Title: Pseudomonas aeruginosa Probable ATP-binding component of ABC transporter (PA3187)

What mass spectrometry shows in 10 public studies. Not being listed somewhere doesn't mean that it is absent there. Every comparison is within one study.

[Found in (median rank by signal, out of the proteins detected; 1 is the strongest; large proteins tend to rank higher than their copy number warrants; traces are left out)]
• intracellular in epithelial cells (Pseudomonas aeruginosa with Homo sapiens)  no. 890 of 4200 (1 study)
• cultured cells  no. 780 of 2800 (9 studies, middle half 540 to 900)
• cultured cells (Pseudomonas aeruginosa with Pseudomonas phage phiKZ)  no. 1100 of 3300 (1 study)

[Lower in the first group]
• hydrogen peroxide (2 h) vs untreated 2 h control — Pseudomonas aeruginosa clinical isolate LESlike1 grown in cation-adjusted Mueller-Hinton broth — 2× (n=4)

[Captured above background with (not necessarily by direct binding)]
• heme probe IW39 vs DMSO, cells grown in minimal medium — probe-labelled, biotin-enriched proteins from Pseudomonas aeruginosa PAO1 cells — 2.3× (n=4)